FERMT3 – Fermitin family homolog 3 in Bos taurus

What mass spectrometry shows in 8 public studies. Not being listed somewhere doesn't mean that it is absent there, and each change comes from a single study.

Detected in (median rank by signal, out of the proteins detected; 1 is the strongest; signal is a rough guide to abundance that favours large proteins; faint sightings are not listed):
- milk somatic cells — rank 180 of 1500 (1 study)
- blood serum — rank 170 of 400 (1 study)
- submandibular gland — rank 1300 of 3100 (1 study)
- arcuate nucleus — rank 1500 of 4300 (1 study)
- testis — rank 2600 of 4400 (1 study)
- kidney — rank 2900 of 5200 (1 study)

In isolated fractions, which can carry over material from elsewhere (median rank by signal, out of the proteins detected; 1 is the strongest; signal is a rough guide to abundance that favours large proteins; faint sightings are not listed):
- blood serum, filter-retained particles — rank 110 of 1100 (1 study)
- fetal bovine serum, small extracellular vesicles — rank 110 of 800 (1 study)

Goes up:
- heat inactivation after EV depletion vs no heat inactivation — small extracellular vesicles isolated by ultracentrifugation from foetal bovine serum — 3-fold (n=3)
- heat inactivation after EV depletion vs heat inactivation before EV depletion — small extracellular vesicles isolated by ultracentrifugation from foetal bovine serum — 2.3-fold (n=3)